**Proteome of roots from 5-day-old barley seedlings grown on plain agar (rows 1–321 of 1929)**

Roots were collected from barley (Hordeum vulgare, cultivar Golden Promise) seedlings germinated for five days on 1% agar without nutrient medium, under a 14 h light / 10 h dark cycle. These are the unexposed controls from a study of how a 7 mT magnetic field affects seedling growth. Proteins were extracted from whole ground roots and quantified by label-free shotgun mass spectrometry.

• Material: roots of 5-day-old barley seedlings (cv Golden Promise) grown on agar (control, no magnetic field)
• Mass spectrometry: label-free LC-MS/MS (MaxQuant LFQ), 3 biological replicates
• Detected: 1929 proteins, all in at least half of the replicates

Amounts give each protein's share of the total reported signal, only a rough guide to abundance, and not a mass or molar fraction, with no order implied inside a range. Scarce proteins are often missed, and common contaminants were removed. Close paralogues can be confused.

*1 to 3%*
gene_or_accession,name
A0A287GJ58,ATP synthase subunit beta
A0A287JES9,Adenosylhomocysteinase
A0A287M5E2,Fructose-bisphosphate aldolase
A0A287Q728,Uncharacterized protein
A0A287RR43,Uncharacterized protein
A0A287TAF4,Histone H4
F2CRF1,Predicted protein
F2D6I8,Glyceraldehyde-3-phosphate dehydrogenase
F2D884,Predicted protein
M0WNE6,Uncharacterized protein
M0WRG0,Lipoxygenase
M0WVM3,Lipoxygenase

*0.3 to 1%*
gene_or_accession,protein
A0A287FYT0,Uncharacterized protein
A0A287JEY2,Serine hydroxymethyltransferase
A0A287LZY0,Uncharacterized protein
A0A287MUJ8,Uncharacterized protein
A0A287NWD9,Protein disulfide-isomerase
A0A287P7E4,Elongation factor 1-alpha
A0A287PL95,Uncharacterized protein
A0A287PQV9,Uncharacterized protein
A0A287Q8Z0,Uncharacterized protein
A0A287Q9M9,Uncharacterized protein
A0A287QUI2,Uncharacterized protein
A0A287S5U2,UTP--glucose-1-phosphate uridylyltransferase
A0A287TCL5,Peptidyl-prolyl cis-trans isomerase
A0A287TTB0,Phosphoglycerate kinase
A0A287VF68,Uncharacterized protein
A0A287VK33,Uncharacterized protein
A0A287XP46,Uncharacterized protein
A0A287XXN6,Uncharacterized protein
atp1,ATP synthase subunit alpha
F2CPL1,Predicted protein
F2CRM1,S-adenosylmethionine synthase
F2CWD2,Lipoxygenase
F2CYY4,Predicted protein
F2D0E7,UDP-glucose 6-dehydrogenase
F2D483,40S ribosomal protein S8
F2D4L0,glutathione transferase
F2D4W6,Malate dehydrogenase
F2D5L5,tricin synthase
F2D5Z0,UDP-glucuronate decarboxylase
F2D961,Lipoxygenase
F2DCK0,Vacuolar proton pump subunit B
F2DIC8,Predicted protein
F2DQ23,Phenylalanine ammonia-lyase
F2DWT1,Predicted protein
F2E328,Histone H2B
GST6,Glutathione transferase
LOC123403853,ADP/ATP translocase
LOC123439206,Nucleoside diphosphate kinase
M0VNN5,Uncharacterized protein
M0WF40,Elongation factor 1-gamma 2
M0WLI6,"phosphoglycerate mutase (2,3-diphosphoglycerate-independent)"
M0X5Z1,Uncharacterized protein
M0XFC6,Uncharacterized protein
M0XJL4,Uncharacterized protein
M0XLC4,Uncharacterized protein
M0XQ24,Uncharacterized protein
M0YMF1,Tubulin alpha chain
M0Z1R8,Uncharacterized protein
tua4,Tubulin alpha chain
tub3,Tubulin beta chain

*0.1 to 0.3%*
id,description
A0A287DTW2,Uncharacterized protein
A0A287E519,Uncharacterized protein
A0A287EZQ9,Uncharacterized protein
A0A287F6T5,Uncharacterized protein
A0A287FCB1,Uncharacterized protein
A0A287GA50,Phosphotransferase
A0A287GP95,Malate dehydrogenase
A0A287GTQ9,V-type proton ATPase subunit C
A0A287H0L0,Uncharacterized protein
A0A287H264,40S ribosomal protein S6
A0A287H7K0,Uncharacterized protein
A0A287H7K2,Uncharacterized protein
A0A287H8R8,Uncharacterized protein
A0A287HGF8,Uncharacterized protein
A0A287IDA5,Uncharacterized protein
A0A287ISF7,Uncharacterized protein
A0A287J8A4,Uncharacterized protein
A0A287JG07,Plasma membrane ATPase
A0A287JHF7,D-3-phosphoglycerate dehydrogenase
A0A287JHQ6,Uncharacterized protein
A0A287JQB4,Uncharacterized protein
A0A287JXM2,Fructose-bisphosphate aldolase
A0A287K550,Uncharacterized protein
A0A287K666,Uncharacterized protein
A0A287KC03,Uncharacterized protein
A0A287KUR3,ATP citrate synthase
A0A287L780,Malate dehydrogenase
A0A287LML9,Aspartate aminotransferase
A0A287LNI8,Uncharacterized protein
A0A287LUS2,Uncharacterized protein
A0A287M1N6,"Alpha-1,4 glucan phosphorylase"
A0A287M1P5,"Alpha-1,4 glucan phosphorylase"
A0A287M2L0,Uncharacterized protein
A0A287MPQ0,Uncharacterized protein
A0A287MQ02,Uncharacterized protein
A0A287MSE0,Uncharacterized protein
A0A287N0I1,Ribonuclease
A0A287N7K1,Serine hydroxymethyltransferase
A0A287NA39,Uncharacterized protein
A0A287P7Q0,Uncharacterized protein
A0A287PHL1,Uncharacterized protein
A0A287PJJ4,40S ribosomal protein S3a
A0A287PQY8,40S ribosomal protein SA
A0A287PU20,Aconitate hydratase
A0A287Q7A3,Uncharacterized protein
A0A287Q7C7,Uncharacterized protein
A0A287QLG6,Uncharacterized protein
A0A287R3A1,Clathrin heavy chain
A0A287R7R3,Uncharacterized protein
A0A287RVV2,Pyruvate dehydrogenase E1 component subunit beta
A0A287RXA5,Uncharacterized protein
A0A287S913,Uncharacterized protein
A0A287SHT8,Tubulin beta chain
A0A287SQZ2,Methylenetetrahydrofolate reductase
A0A287SS50,Uncharacterized protein
A0A287TDC6,Uncharacterized protein
A0A287TGW6,Uncharacterized protein
A0A287U6A1,Uncharacterized protein
A0A287UP01,Glutamine synthetase
A0A287UPG1,Annexin
A0A287V560,Uncharacterized protein
A0A287V7D1,Aconitate hydratase
A0A287VP41,Profilin
A0A287VV58,Uncharacterized protein
A0A287W1Y8,Patatin
A0A287WPQ1,60S ribosomal protein L27
A0A287WX12,Glyceraldehyde-3-phosphate dehydrogenase
A0A287WXF2,Uncharacterized protein
A0A287X1D2,Uncharacterized protein
A0A287X5U8,Uncharacterized protein
A0A287X8K8,40S ribosomal protein S24
A0A287XGW8,Uncharacterized protein
A0A287XN12,Uncharacterized protein
atpA,"ATP synthase subunit alpha, chloroplastic"
atpB,"ATP synthase subunit beta, chloroplastic"
bamy1,Beta-amylase
D2KZ38,Predicted protein
F2CQ27,GTP-binding nuclear protein
F2CR56,phosphoenolpyruvate carboxylase
F2CRK3,Predicted protein
F2CVN4,Predicted protein
F2CX32,Pyruvate kinase
F2D355,40S ribosomal protein S16
F2D6E2,Predicted protein
F2D6Z3,Glucose-6-phosphate 1-dehydrogenase
F2D927,H(+)-exporting diphosphatase
F2DBD4,60S acidic ribosomal protein P0
F2DDP7,Predicted protein
F2DEW5,Predicted protein
F2DHH7,Superoxide dismutase
F2DIR3,40S ribosomal protein S4
F2DN26,Predicted protein
F2DQP5,Annexin
F2DRX2,glutathione transferase
F2DSU6,Predicted protein
F2DV26,Peroxidase
F2DVK7,Predicted protein
F2DVU2,60S ribosomal protein L13
F2DY31,Predicted protein
F2DY59,Predicted protein
F2E598,Predicted protein
F2E6U9,Purple acid phosphatase
F2E7V8,cinnamyl-alcohol dehydrogenase
F2EFD1,40S ribosomal protein S27
F2EG53,Predicted protein
LOC123410642,Predicted protein
LOC123441873,chitinase
M0UFX2,Uncharacterized protein
M0UL57,Eukaryotic translation initiation factor 5A
M0USS1,Uncharacterized protein
M0V292,Uncharacterized protein
M0V709,Uncharacterized protein
M0VD47,Uncharacterized protein
M0VF49,"6-phosphogluconate dehydrogenase, decarboxylating"
M0VRL8,Glycine cleavage system P protein
M0VZB7,Uncharacterized protein
M0WE81,Uncharacterized protein
M0WFD2,"Heat shock 70 kDa protein, mitochondrial"
M0X1N3,Phospholipase D
M0X3R2,14-3-3 domain-containing protein
M0XC59,Uncharacterized protein
M0XGG9,Actin
M0XHU1,Peroxidase
M0XW49,Uncharacterized protein
M0XWV5,Uncharacterized protein
M0XYI8,Uncharacterized protein
M0XZZ4,Glutamate decarboxylase
M0Y818,Citrate synthase
M0YAP1,Uncharacterized protein
M0YC28,Uncharacterized protein
M0YIA7,Isocitrate dehydrogenase
M0YJ76,Uncharacterized protein
M0YQK2,Uncharacterized protein
M0YXC5,Patatin
M0Z2U6,Uncharacterized protein
M0Z8T3,Uncharacterized protein
PFP-ALPHA,Pyrophosphate--fructose 6-phosphate 1-phosphotransferase subunit alpha
PFP-BETA,Pyrophosphate--fructose 6-phosphate 1-phosphotransferase subunit beta

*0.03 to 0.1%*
gene_or_accession,protein_name
615K1.1,Coatomer subunit alpha
A0A287E139,"Succinate dehydrogenase [ubiquinone] flavoprotein subunit, mitochondrial"
A0A287E5H0,Uncharacterized protein
A0A287EKE6,Uncharacterized protein
A0A287ESH4,Uncharacterized protein
A0A287ESQ2,Alanine aminotransferase 2
A0A287EWS1,Importin subunit alpha
A0A287EWS7,Uncharacterized protein
A0A287EXJ0,Dihydrolipoyl dehydrogenase
A0A287F096,Malic enzyme
A0A287F0N1,Uncharacterized protein
A0A287FA86,Coatomer subunit gamma
A0A287FAD4,Uncharacterized protein
A0A287FSX1,Uncharacterized protein
A0A287G0K8,Uncharacterized protein
A0A287G9M8,Uncharacterized protein
A0A287GFQ2,Uncharacterized protein
A0A287GN26,Aspartic proteinase
A0A287GP94,Uncharacterized protein
A0A287GUC8,Nucleoside diphosphate kinase
A0A287HB98,Uncharacterized protein
A0A287HE12,Peroxidase
A0A287HJI7,Phospho-2-dehydro-3-deoxyheptonate aldolase
A0A287HPN8,Proteasome subunit alpha type
A0A287HU95,Uncharacterized protein
A0A287ICA1,Uncharacterized protein
A0A287ILZ1,Uncharacterized protein
A0A287IVR7,Uncharacterized protein
A0A287JCK8,Uncharacterized protein
A0A287K155,Uncharacterized protein
A0A287K7G2,Uncharacterized protein
A0A287L247,Uncharacterized protein
A0A287MB83,Uncharacterized protein
A0A287MLU2,Uncharacterized protein
A0A287MWM8,Uncharacterized protein
A0A287MYC1,Aminopeptidase
A0A287NGL9,Uncharacterized protein
A0A287NMP7,"Ribulose bisphosphate carboxylase/oxygenase activase, chloroplastic"
A0A287NVR9,Uncharacterized protein
A0A287P4C4,40S ribosomal protein S7
A0A287P882,Uncharacterized protein
A0A287P8T1,Uncharacterized protein
A0A287PM62,Phosphoserine aminotransferase
A0A287Q8Y3,Cysteine synthase
A0A287Q9B0,Uncharacterized protein
A0A287R6B4,Polyadenylate-binding protein
A0A287R801,Uncharacterized protein
A0A287RY05,Uncharacterized protein
A0A287SPG0,Uncharacterized protein
A0A287T025,Uncharacterized protein
A0A287T697,Acetyltransferase component of pyruvate dehydrogenase complex
A0A287U748,Elongation factor Tu
A0A287UDA4,Uncharacterized protein
A0A287UF89,Glutathione peroxidase
A0A287V2G5,Uncharacterized protein
A0A287V735,Uncharacterized protein
A0A287V9D1,Uncharacterized protein
A0A287VBM1,Acyl-coenzyme A oxidase
A0A287WMR9,Uncharacterized protein
A0A287WYA4,Uncharacterized protein
A0A287X931,Uncharacterized protein
F2CQH5,UDP-glucose 6-dehydrogenase
F2CRB3,Predicted protein
F2CRI1,Dihydrolipoyl dehydrogenase
F2CRJ2,Predicted protein
F2CSX2,60S ribosomal protein L18a
F2CT57,Predicted protein
F2CU23,Glyceraldehyde-3-phosphate dehydrogenase
F2CV88,40S ribosomal protein S26
F2CW75,Predicted protein
F2CWQ6,ATP synthase subunit gamma
F2CWX3,hydroperoxide dehydratase
F2CXK6,acetyl-CoA C-acyltransferase
F2CY41,Phenylalanine ammonia-lyase
F2D1J8,Succinate--CoA ligase
F2D3Q4,Predicted protein
F2D9Z5,Predicted protein
F2DA80,S-adenosylmethionine synthase
F2DED9,Predicted protein
F2DGG0,Peroxidase
F2DGP2,Predicted protein
F2DHV6,Co-chaperone protein p23
F2DKE0,hydroxycinnamoyl-CoA:5-hydroxyanthranilate N-hydroxycinnamoyltransferase
F2DMV0,Aminopeptidase
F2DQB8,T-complex protein 1 subunit delta
F2DTB2,Predicted protein
F2DTH9,Predicted protein
F2DYJ0,Proteasome subunit alpha type
F2E256,NAD(P)H dehydrogenase (quinone)
F2ECQ4,Peroxidase
F2EDT9,4-aminobutyrate--pyruvate transaminase
F2EG94,40S ribosomal protein S7
J7GP58,Sucrose:fructan 6-fructosyltransferase
LOC123405978,Probable voltage-gated potassium channel subunit beta
LOC123425118,glutathione transferase
M0UKI5,Sucrose synthase
M0UNM7,Uncharacterized protein
M0URS7,Uncharacterized protein
M0V315,Uncharacterized protein
M0VKS2,Uncharacterized protein
M0VNM8,Thiol protease aleurain
M0VYX8,Uncharacterized protein
M0W2C4,Uncharacterized protein
M0W5Z0,Uncharacterized protein
M0W8S8,Uncharacterized protein
M0WNB1,Uncharacterized protein
M0WRL0,Glutamine synthetase
M0WV50,Annexin
M0WVV5,Uncharacterized protein
M0X0Z2,T-complex protein 1 subunit eta
M0X3V0,Beta-fructofuranosidase
M0X5Q3,Uncharacterized protein
M0XCF8,Uncharacterized protein
M0XLI1,Peroxidase
M0XRA3,Uncharacterized protein
M0XWV3,Uncharacterized protein
M0XYS7,Uncharacterized protein
M0YVB7,Translation elongation factor EF1B beta/delta subunit guanine nucleotide exchange domain-containing protein
M0Z2X3,Phosphoglycerate kinase
M0Z4F0,Uncharacterized protein
M0Z9Y8,Glutamate--cysteine ligase

Glycolytic enzymes (glyceraldehyde-3-phosphate dehydrogenase, fructose-bisphosphate aldolase, phosphoglycerate kinase), mitochondrial ATP synthase subunits and several lipoxygenases rank near the top, alongside phenylalanine ammonia-lyase and enzymes that make UDP-sugars for cell walls. Many abundant barley entries are annotated only as uncharacterized or predicted proteins. Rubisco large chain is detected at a low level, which is plausible because roots on vertical plates in the light can develop some plastid activity.